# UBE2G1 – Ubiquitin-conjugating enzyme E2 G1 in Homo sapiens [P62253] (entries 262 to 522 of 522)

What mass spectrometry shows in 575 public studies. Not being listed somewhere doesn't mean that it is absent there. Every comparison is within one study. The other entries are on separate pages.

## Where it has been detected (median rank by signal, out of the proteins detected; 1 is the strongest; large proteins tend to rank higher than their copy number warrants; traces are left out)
dermal lymphatic endothelial cells — #2900 of 4600 (1 study)
colorectal cancer organoids — #3400 of 6400 (1 study)
Calu-3 cells (Homo sapiens with Severe acute respiratory syndrome coronavirus 2) — #3700 of 7400 (1 study)
hepatocytes — #2900 of 4500 (1 study)
cancer cell lines — #3600 of 6900 (2 studies, 3100 to 4100)
induced neurons — #3800 of 7800 (2 studies, 3100 to 4500)
low-grade serous ovarian carcinoma cell lines — #3200 of 5500 (1 study)
A375 cells — #3400 of 6200 (10 studies, middle half 2800 to 3800)
EA.hy926 cells — #3800 of 7900 (2 studies, 3000 to 4700)
dermal fibroblasts — #3500 of 6400 (3 studies, 2100 to 4400)
MRC-5 cells — #3000 of 4700 (2 studies, 2400 to 3600)
cultured cancer cells — #4000 of 8300 (1 study)
Ishikawa cells — #2700 of 3900 (1 study)
bladder cancer cell lines — #3000 of 4900 (1 study)
melanoma cells — #3400 of 6100 (2 studies, 3200 to 3600)
A375R cells — #3300 of 5600 (1 study)
LNCaP AI cells — #3600 of 6700 (1 study)
HPNE cells — #3100 of 4900 (1 study)
HEL92.1.7 cells — #3400 of 5800 (1 study)
HL-60 cells — #3300 of 5700 (3 studies, 3300 to 3900)
left atrium — #3200 of 5300 (1 study)
astrocytes (Homo sapiens with Human immunodeficiency virus 1 with Severe acute respiratory syndrome coronavirus 2) — #3300 of 5600 (1 study)
kidney tubular epithelial cells — #4300 of 9200 (1 study)
SIG-M5 cells — #3400 of 5800 (1 study)
AC16 cells (Homo sapiens with Severe acute respiratory syndrome coronavirus 2) — #3000 of 4400 (1 study)
HEK293A cells — #3000 of 4400 (1 study)
right atrium — #3300 of 5300 (1 study)
OCI-AML3 cells — #3000 of 4300 (3 studies, 1800 to 3400)
Ewing sarcoma xenograft tumors (Homo sapiens with Mus musculus) — #3400 of 5600 (1 study)
PC-3 cells — #3900 of 7500 (4 studies, 2100 to 4500)
HBEC3-KT cells — #3100 of 4600 (1 study)
jejunal mucosa — #3700 of 6400 (1 study)
liver — #3800 of 7000 (3 studies, 2700 to 5000)
A549-hACE2 cells (Homo sapiens with Severe acute respiratory syndrome coronavirus 2) — #3700 of 6700 (1 study)
MelJuSo cells — #3700 of 6700 (1 study)
NCI-H2030 cells — #3700 of 6500 (2 studies, 3300 to 4000)
A549-hACE2 cells — #3700 of 6700 (1 study)
HEK293T cells (Homo sapiens with Severe acute respiratory syndrome coronavirus 2) — #3300 of 5200 (1 study)
SK-MEL-28 cells — #4800 of 11000 (1 study)
VCaP cells — #3900 of 7100 (1 study)
NIH:OVCAR-3 cells — #3200 of 4900 (1 study)
astrocytes — #3400 of 5600 (1 study)
fibroblasts (Homo sapiens with human cytomegalovirus) — #3800 of 6600 (1 study)
primary hepatocytes — #3400 of 5400 (2 studies, 3100 to 3700)
BT-549 cells — #3900 of 7200 (2 studies, 3700 to 4200)
HEL cells — #3400 of 5500 (1 study)
cortical organoids — #3600 of 6100 (1 study)
SKM-1 cells — #3600 of 6000 (1 study)
fibroblasts (Homo sapiens with Human betaherpesvirus 5) — #3900 of 6900 (1 study)
ML-2 cells — #3600 of 5800 (1 study)
MCF7 and T47D cells — #4000 of 7400 (1 study)
OVSAHO cells — #3300 of 5000 (1 study)
fibroblasts — #3900 of 7000 (2 studies, 3300 to 4600)
PLB-985 cells — #3600 of 5900 (1 study)
U251 cells — #3800 of 6600 (2 studies, 3400 to 4300)
MRC-5 cells (Homo sapiens with Simian adenovirus Y25 with Severe acute respiratory syndrome coronavirus 2) — #3600 of 5900 (1 study)
cancer-associated fibroblasts — #3800 of 6400 (1 study)
293T cells (Homo sapiens with Severe acute respiratory syndrome coronavirus 2) — #4100 of 7600 (1 study)
293T cells — #4100 of 7600 (1 study)
N/TERT keratinocytes — #3200 of 4700 (1 study)
PL-21 cells — #3600 of 5700 (1 study)
KM12SM cells — #3900 of 6700 (1 study)
A431 cells — #3800 of 6200 (2 studies, 3000 to 4500)
retinal pigment epithelium — #4100 of 7100 (1 study)
HaCaT cells (Homo sapiens with Human alphaherpesvirus 1) — #3700 of 5800 (1 study)
synovial fibroblasts — #3700 of 6000 (1 study)
hippocampus — #3300 of 4800 (1 study)
intestinal epithelial cell monolayers — #3600 of 5500 (1 study)
pancreatic neuroendocrine neoplasm — #4100 of 7000 (1 study)
GAMG cells — #4100 of 7000 (2 studies, 3700 to 4400)
KBM-7 cells — #4200 of 7500 (1 study)
Huh7 cells (Homo sapiens with Severe acute respiratory syndrome coronavirus 2) — #4200 of 7600 (1 study)
KG-1a cells — #3800 of 6000 (1 study)
BJ-5ta cells — #3900 of 6400 (1 study)
peripheral blood leukemia cells — #3700 of 5700 (2 studies, 3600 to 3800)
NCI-H1568 cells — #4100 of 7200 (1 study)
HepG2 cells — #4300 of 7800 (11 studies, middle half 3200 to 4900)
RS4;11 cells — #3700 of 5800 (1 study)
colorectal tumor — #4900 of 10000 (1 study)
KG-1 cells — #3800 of 6000 (1 study)
bone marrow mesenchymal stromal cells — #3800 of 5800 (1 study)
RCC4 cells — #3900 of 6300 (1 study)
ovarian tumor — #4200 of 7300 (3 studies, 3800 to 5000)
SW1990 cells — #4100 of 7000 (1 study)
OV231 cells — #4200 of 7200 (1 study)
intestinal organoid monolayers (Homo sapiens with microbial community) — #4000 of 6300 (1 study)
iPSC-derived neural cells — #4500 of 8300 (1 study)
pancreatic tumor — #4500 of 8200 (2 studies, 4300 to 4800)
THP-1 cells — #4000 of 6300 (4 studies, 3100 to 4600)
iPSC-derived cardiac cells — #4100 of 6800 (1 study)
Huh7 cells (Homo sapiens with SARS coronavirus) — #4000 of 6500 (1 study)
U-87 MG cells — #4500 of 7900 (2 studies, 4200 to 4700)
MM6 cells — #3900 of 5900 (1 study)
MEG-01 cells — #4300 of 7300 (2 studies, 3900 to 4700)
prefrontal cortex — #4700 of 8500 (1 study)
enteroids — #4000 of 6300 (1 study)
Mono-Mac-6 cells — #3900 of 6000 (1 study)
PSN1 cells — #4800 of 8900 (1 study)
monocyte-derived macrophages — #3900 of 5800 (2 studies, 3800 to 4000)
colon goblet cells — #4200 of 6800 (1 study)
DKFZ-BT40 cells — #3900 of 5600 (1 study)
TT cells — #4700 of 8100 (1 study)
SK-MEL-147 cells — #4600 of 8000 (1 study)
Huh7 cells (Homo sapiens with MERS coronavirus) — #4300 of 6900 (1 study)
hTERT RPE-1 cells — #4400 of 7100 (1 study)
cardiac organoids — #4200 of 6600 (1 study)
SUM159PT cells — #4500 of 7200 (1 study)
LM2 cells — #4500 of 7400 (1 study)
KCNR cells — #5000 of 8700 (1 study)
iPSC-derived astrocytes — #4400 of 6900 (2 studies, 4000 to 4900)
MDA-MB-468 cells — #5000 of 8800 (2 studies, 4200 to 5800)
ovarian clear cell carcinoma cells — #4200 of 6100 (1 study)
KM12C cells — #4400 of 6800 (1 study)
foreskin fibroblasts — #4600 of 7200 (1 study)
fibroblasts (Homo sapiens with Murine respirovirus) — #4600 of 7300 (1 study)
RC-K8 cells — #4800 of 7800 (1 study)
colon organoids — #4700 of 7500 (1 study)
MAST109 cells — #5100 of 8700 (1 study)
LS1034 cells — #4900 of 7900 (1 study)
Mast97 cells — #5200 of 8700 (1 study)
GSC456 glioblastoma stem cells — #4700 of 7000 (1 study)
medulloblastoma — #4700 of 7200 (1 study)
Merkel cell carcinoma xenograft tumor (Homo sapiens with Mus musculus) — #5800 of 11000 (1 study)
LPS141 cells — #5100 of 8200 (1 study)
SW1463 cells — #5200 of 8600 (1 study)
liver metastasis — #4700 of 7000 (1 study)
mesangial cells — #4800 of 6800 (1 study)
CD34+ hematopoietic stem/progenitor cells — #4900 of 7000 (1 study)
LS180 cells — #6200 of 11000 (1 study)
MD55A3 cells — #5200 of 7700 (1 study)
1321N1 cells — #6300 of 11000 (1 study)
SK-MEL-2 cells — #5500 of 8000 (1 study)
KYSE-270 cells — #5600 of 8300 (1 study)
iPSC-derived macrophages — #6100 of 9100 (1 study)
iPSC-derived dopaminergic neurons — #6100 of 8800 (1 study)

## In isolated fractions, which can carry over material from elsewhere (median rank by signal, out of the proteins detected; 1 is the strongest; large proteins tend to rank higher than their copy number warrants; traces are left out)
PANC-1 cells, culture medium — #800 of 2800 (1 study)
SW480 cells, culture medium — #1400 of 5100 (1 study)
naive pluripotent stem cells, chromatin — #1700 of 5600 (1 study)

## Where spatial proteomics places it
cytosol — U2OS cells, NCI-H1975 cells, Flp-In 293 cells, HEK293 cells, SGBS adipocytes, SGBS preadipocytes, iNeurons, iPSC-CMs, CFBE41o- cells, A549 cells

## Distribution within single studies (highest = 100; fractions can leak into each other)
haematopoietic and lymphoid cancer cell lines 100, kidney cancer cell lines 36, lung cancer cell lines 35, liver cancer cell lines 32, down to thyroid cancer cells 15
induced pluripotent stem cells 100, embryoid bodies 68, foreskin fibroblasts 42
embryonic stem cells 100, embryoid bodies 83, foreskin fibroblasts 56
embryonic stem cells 100, embryoid bodies 100, foreskin fibroblasts 53
SD-1 cells 100, OCI-AML5 cells 90, OCI-AML2 cells 74, EOL-1 cells 71, down to MM1 cells 20
SH-4 cells 100, A375 cells 77, SK-MEL-3 cells 59, SK-MEL-1 cells 59, down to G-361 cells 30
COR-L24 cells 100, TT cells 59, KYSE-270 cells 31, SU.86.86 cells 24
2102Ep cells 100, embryonic stem cells 59
Jurkat cells 100, CAL-33 cells 99, HEK293T cells 88, SK-N-AS cells 50
PH5CH hepatocytes 100, Hep3B cells 82, Huh7 cells 81, HuH-1 cells 66, down to HuH-6 cells 23
BLM cells 100, NCI-H1975 cells 94, Jurkat cells 67, NCI-H2030 cells 66, down to SK-MEL-2 cells 27
MIA PaCa-2 cells 100, AsPC-1 cells 54, PANC-1 cells 40, SW1990 cells 16, down to Panc 10.05 cells 4
PH5CH cells 100, PH5CH-LTm cells 96, PH5CM-LTb1 cells 95, Hep3B cells 82, down to Huh-6 cells 24
NCI-H23 cells culture medium 100, NCI-H1975 cells culture medium 30, NCI-H1437 cells culture medium 15
A2780 cells 100, IGROV1 cells 83, KURAMOCHI cells 72, ES-2 cells 71, down to CaOV3 cells 22
fractions of neural stem cells: cytosol 100, whole 92, nucleus 26

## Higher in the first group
SARS-CoV-2 infection vs mock — primary human brain astrocytes cultured from healthy cortical tissue — 1.3-fold (n=3)
EBV infection (2 days) vs uninfected — primary B cells isolated from human peripheral blood and cultured — 1.3-fold (n=3)
EBV infection (4 days) vs uninfected — primary B cells isolated from human peripheral blood and cultured — 2-fold (n=3)
EBV infection (7 days) vs uninfected — primary B cells isolated from human peripheral blood and cultured — 2.2-fold (n=3)
EBV infection (14 days) vs uninfected — primary B cells isolated from human peripheral blood and cultured — 2.3-fold (n=3)
EBV infection (28 days) vs uninfected — primary B cells isolated from human peripheral blood and cultured — 2.1-fold (n=3)
3D culture vs 2D culture — human C3A hepatocellular carcinoma cells — 2.3-fold (n=3)
SARS-CoV-2 infection (24 h) vs mock — human Calu-3 cells — 1.5-fold (n=3)
FBL knockdown vs scrambled control, 96 h — cultured human cells — 1.5-fold (n=3)
MLN4924 (2 µM, 24 h) vs DMSO — human HEK293T cells — 1.6-fold (n=3)
MLN4924 vs DMSO in complete medium — human HEK293T cells — 1.8-fold (n=4)
elesclomol with CuCl2 vs vehicle (DMSO) — human HT-1080 fibrosarcoma cells — 1.4-fold (n=3)
iPSC 201B7 vs parental dermal fibroblasts — human induced pluripotent stem cells 201B7 vs human dermal fibroblasts HDF1388 in culture — 3.9-fold (n=3)
differentiation day 4 (96 h) vs proliferating myoblasts (day -1) — immortalized human KM155C25 skeletal muscle satellite cells — 1.3-fold (n=3)
LNCaP prostate cancer cells vs benign RWPE-1 cells, both in MEM — human LNCaP prostate cancer cells vs human RWPE-1 benign prostate epithelial cells — 2-fold (n=3)
IGF1 supplementation vs none, day 3 of differentiation — primary human myotubes differentiated in culture from skeletal muscle myoblasts in serum-free medium — 1.5-fold (n=4)
IGF1 supplementation vs none, day 5 of differentiation — primary human myotubes differentiated in culture from skeletal muscle myoblasts in serum-free medium — 1.7-fold (n=4)
IGF1 supplementation vs none, day 8 of differentiation — primary human myotubes differentiated in culture from skeletal muscle myoblasts in serum-free medium — 1.6-fold (n=4)
IGF1 supplementation vs none, day 9 of differentiation — primary human myotubes differentiated in culture from skeletal muscle myoblasts in serum-free medium — 1.5-fold (n=4)
IGF1 supplementation vs none, day 10 of differentiation — primary human myotubes differentiated in culture from skeletal muscle myoblasts in serum-free medium — 2.1-fold (n=4)
palbociclib alone (enlarged) vs palbociclib plus Torin1 for 6 days — human RPE1 cells arrested in G1 with palbociclib — 1.5-fold (n=3)
10 µM TBBPS vs DMSO (8 days) — in vitro differentiated human SGBS adipocytes — 1.7-fold (n=4)

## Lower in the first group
dBET6-resistant vs parental — human A1847 ovarian cancer cells — 3-fold (n=4)
thalidomide-degrader-resistant vs parental — human A1847 ovarian cancer cells — 2.2-fold (n=4)
CR-1-31-B (10 nM, 36 h) vs DMSO — human A375 melanoma cells — 2.1-fold (n=4)
CR-1-31-B (10 nM, 36 h) vs DMSO — BRAF-inhibitor-resistant human A375R melanoma cells selected with PLX4032 — 1.6-fold (n=4)
PR8 virus with NS1 F103/M106 infection vs mock — human A549 cells — 1.6-fold (n=6)
prototypic OROV BeAn infection vs mock — brain organoids derived from human induced pluripotent stem cells — 1.5-fold (n=3)
day 25 vs day 0 of differentiation — human cerebral organoids derived from stem cells — 1.7-fold (n=4)
day 43 vs day 0 of differentiation — human cerebral organoids derived from stem cells — 1.7-fold (n=4)
day 70 vs day 0 of differentiation — human cerebral organoids derived from stem cells — 1.7-fold (n=4)
day 120 vs day 0 of differentiation — human cerebral organoids derived from stem cells — 1.9-fold (n=4)
doxycycline-induced EWSR1-ERG knockdown vs untreated — human CHLA-25 Ewing sarcoma cells with doxycycline-inducible EWSR1-ERG shRNA — 1.7-fold (n=3)
cortical organoids (IDMA medium) vs undifferentiated iPSCs — 10-week cortical organoids differentiated from human induced pluripotent stem cells vs human induced pluripotent stem cells (UCLiOO017-A-1 line) — 6.2-fold (n=3)
cortical organoids (BrainPhys medium) vs undifferentiated iPSCs — 10-week cortical organoids differentiated from human induced pluripotent stem cells vs human induced pluripotent stem cells (UCLiOO017-A-1 line) — 20-fold (n=3)
embryoid bodies vs iPSCs — embryoid bodies differentiated from human hi12 iPSCs vs human hi12 induced pluripotent stem cells — 1.5-fold (n=3)
HSV-1 infection 36 h vs 0 h — human gingival fibroblasts cultured in vitro — 1.5-fold (n=3)
HSV-1 infection 48 h vs 0 h — human gingival fibroblasts cultured in vitro — 1.6-fold (n=3)
HSV-1 infection 72 h vs 0 h — human gingival fibroblasts cultured in vitro — 1.7-fold (n=3)
cPDS vs untreated — human HEK293T cells — 2.2-fold (n=5)
Torin2 (24 h) vs DMSO — human HMC3 microglial cells — 1.5-fold (n=3)
MERS-CoV infection (24 h) vs mock — human Huh7 hepatoma cells — 1.5-fold (n=3)
day 7 vs day 0 of differentiation — human imBMEP-A immortalized bone marrow erythroid progenitor cells — 2.3-fold (n=8)
Ngn2-induced neurons (18 days) vs hiPSCs — human hiPSC-derived Ngn2-induced neurons vs human hiPSCs — 5.4-fold (n=2)
day 1 vs day 0 of neuronal differentiation — H9 human embryonic stem cells differentiating into induced neurons by NGN2 induction — 1.7-fold (n=2)
day 2 vs day 0 of neuronal differentiation — H9 human embryonic stem cells differentiating into induced neurons by NGN2 induction — 2.3-fold (n=2)
day 4 vs day 0 of neuronal differentiation — H9 human embryonic stem cells differentiating into induced neurons by NGN2 induction — 2.2-fold (n=2)
day 6 vs day 0 of neuronal differentiation — H9 human embryonic stem cells differentiating into induced neurons by NGN2 induction — 2.5-fold (n=2); this study has 4 more such comparisons
day 40 neurons vs undifferentiated iPSCs — human iPSC-derived NGN2-induced glial-free excitatory neurons (igNeurons) differentiated from iPSCs — 1.9-fold (n=3)
day 7 of neuronal induction vs undifferentiated iPSCs — human iPSC-derived cells carrying doxycycline-inducible NGN2, cultured feeder-free — 2-fold (n=3)
day 14 of neuronal induction vs undifferentiated iPSCs — human iPSC-derived cells carrying doxycycline-inducible NGN2, cultured feeder-free — 2.6-fold (n=3)
day 60 vs day 5 of maturation, cTnC D65A mutant — human iPSC-derived cardiomyocytes — 6-fold (n=3)
day 3 of neuronal differentiation vs undifferentiated iPSCs — human KOLF2.1J iPSCs differentiated into neurons in culture — 1.8-fold (n=5)
day 7 of neuronal differentiation vs undifferentiated iPSCs — human KOLF2.1J iPSCs differentiated into neurons in culture — 1.8-fold (n=5)
day 10 of neuronal differentiation vs undifferentiated iPSCs — human KOLF2.1J iPSCs differentiated into neurons in culture — 1.6-fold (n=5)
day 21 of neuronal differentiation vs undifferentiated iPSCs — human KOLF2.1J iPSCs differentiated into neurons in culture — 1.6-fold (n=5)
day 28 of neuronal differentiation vs undifferentiated iPSCs — human KOLF2.1J iPSCs differentiated into neurons in culture — 2.2-fold (n=5)
day 1 vs day 0 of doxycycline-induced NGN3 differentiation — human NGN3-inducible iPSC-derived neurons (NGN3m line) differentiated in culture — 1.6-fold (n=3)
day 3 vs day 0 of doxycycline-induced NGN3 differentiation — human NGN3-inducible iPSC-derived neurons (NGN3m line) differentiated in culture — 2.3-fold (n=3)
day 5 vs day 0 of doxycycline-induced NGN3 differentiation — human NGN3-inducible iPSC-derived neurons (NGN3m line) differentiated in culture — 2.7-fold (n=3)
day 4 of differentiation vs day 0 iPSCs — human Ff-I01 iPSCs differentiated into hepatocyte-like cells in 2D culture — 2.3-fold (n=2)
day 7 of differentiation vs day 0 iPSCs — human Ff-I01 iPSCs differentiated into hepatocyte-like cells in 2D culture — 5.1-fold (n=3)
day 9 of differentiation vs day 0 iPSCs — human Ff-I01 iPSCs differentiated into hepatocyte-like cells in 2D culture — 4.5-fold (n=3)
day 11 of differentiation vs day 0 iPSCs — human Ff-I01 iPSCs differentiated into hepatocyte-like cells in 2D culture — 5.1-fold (n=3); this study has 3 more such comparisons
PMA vs untreated, in SNORD91A-inactivated cells — human K562 cells with SNORD91A gene inactivated — 1.6-fold (n=4)
CDS2 knockout vs control sgRNA — human K562 leukemia cells — 2-fold (n=4)
co-culture with neural progenitor cells vs spheroids alone — human MCF-7 breast cancer cells FACS-sorted from 3D spheroids — 1.6-fold (n=4)
palbociclib (7 days) vs DMSO, in serum-containing medium — human MDA-MB-231 breast cancer cells — 1.6-fold (n=2)
palbociclib (7 days) vs DMSO, serum-free medium for the last 24 h — human MDA-MB-231 breast cancer cells — 1.3-fold (n=3)
differentiation time point 10 vs time point 1 — human iPSC-derived patterned motor neurons — 4.7-fold (n=2)
day 120 vs day 40 in hSYN1::dTomato+ neurons — hSYN1::dTomato-positive cells FACS-sorted from telencephalic organoids grown from human H9 dual reporter stem cells — 1.3-fold (n=3)
5 uM brequinar (24 h) vs DMSO — human PaTu-8988T pancreatic cancer cells — 1.3-fold (n=3)
day 8 vs day 0 of neuronal induction, 2D culture — human ReNcell neural stem cells differentiated into neurons — 1.6-fold (n=2)
day 18 vs day 0 of neuronal induction, 2D culture — human ReNcell neural stem cells differentiated into neurons — 1.7-fold (n=2)
day 3 vs day 0 of neuronal induction, 3D culture — human ReNcell neural stem cells differentiated into neurons — 1.8-fold (n=2)
day 8 vs day 0 of neuronal induction, 3D culture — human ReNcell neural stem cells differentiated into neurons — 2.4-fold (n=2)
day 18 vs day 0 of neuronal induction, 3D culture — human ReNcell neural stem cells differentiated into neurons — 2.8-fold (n=2)
differentiated vs undifferentiated, wild type — human SH-SY5Y neuroblastoma cells — 1.7-fold (n=3)
retinoic acid in 10% FBS for 6 days vs undifferentiated — human SH-SY5Y neuroblastoma cells — 2.6-fold (n=3)
retinoic acid then retinoic acid plus TPA in 10% FBS for 6 days vs undifferentiated — human SH-SY5Y neuroblastoma cells — 3.8-fold (n=3)
retinoic acid then retinoic acid plus TPA in 3% FBS for 6 days vs undifferentiated — human SH-SY5Y neuroblastoma cells — 2.5-fold (n=3)
VZV infection (22 h) vs uninfected — human SK-N-BE2 neuroblastoma cells — 1.6-fold (n=4)
VZV infection (30 h) vs uninfected — human SK-N-BE2 neuroblastoma cells — 1.7-fold (n=4)
day 120 vs day 90 — intact dorsal forebrain-enriched telencephalic organoids grown from human H9 embryonic stem cells — 1.4-fold (n=3)
MVA infection (12 h) vs mock-infected (12 h) — PMA-differentiated human THP-1 macrophages — 1.4-fold (n=2)
MVA infection with cytosine arabinoside (12 h) vs mock-infected (12 h) — PMA-differentiated human THP-1 macrophages — 1.4-fold (n=2)
2% DMSO vs N2B27 medium without DMSO — human naive pluripotent stem cells differentiated in 2D culture toward trophectoderm — 1.6-fold
DON plus prostratin vs untreated — human U1 promonocytic cells latently infected with HIV-1 — 1.3-fold (n=3)

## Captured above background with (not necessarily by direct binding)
ubiquitin pull-down vs empty beads — Strep-Tactin pull-downs from human HEK293T cell lysate — quantified only in ubiquitin (n=3)
ubiquitin bait vs empty beads — affinity enrichments from human SH-SY5Y cell extracts — quantified only in Ub (n=3)

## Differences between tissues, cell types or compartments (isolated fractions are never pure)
embryonal carcinoma cells vs foreskin fibroblasts — Homo sapiens — quantified only in EC cells (n=3)
nucleus vs cytosol, resting cells — Homo sapiens CD4+ T cells — 3.3-fold lower (n=3)
membrane/organelle fraction vs cytosol, resting cells — Homo sapiens CD4+ T cells — 3.5-fold lower (n=3)
embryonic stem cells vs foreskin fibroblasts — Homo sapiens — quantified only in hESCs (n=3)
fibroblasts vs iPSCs — Homo sapiens — 2.4-fold lower (n=3)
foreskin fibroblasts vs H9 embryonic stem cells — Homo sapiens — 1.8-fold lower (n=3)
foreskin fibroblasts vs HS980 embryonic stem cells — Homo sapiens — 1.9-fold lower (n=3)
nuclear fraction vs cytoplasmic fraction — Homo sapiens HEK293F cells — quantified only in cytoplasm input (n=4)
HepG2 cells vs PH5CH hepatocytes — Homo sapiens — 3.6-fold lower (n=3)
HLE cells vs PH5CH hepatocytes — Homo sapiens — 2-fold lower (n=3)
hiPS cells vs HEK293 cells, both carrying inducible KRAB-dCas9 — Homo sapiens — 3-fold higher (n=3)
KURAMOCHI vs OVSAHO cells — Homo sapiens — 1.6-fold higher (n=6)
KURAMOCHI vs CAOV3 cells — Homo sapiens — 3.2-fold higher (n=6)
nucleus vs whole cell input — human neural stem cells — 3.1-fold lower (n=4)
nucleus vs cytosol — human neural stem cells — 3.8-fold lower (n=4)

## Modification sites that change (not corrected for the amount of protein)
K85 ubiquitination (GlyGly on lysine) (P62253): serpinc1 overexpression vs control lentivirus — human HepG2 cells stably transduced with lentivirus — 2.2-fold lower (n=3)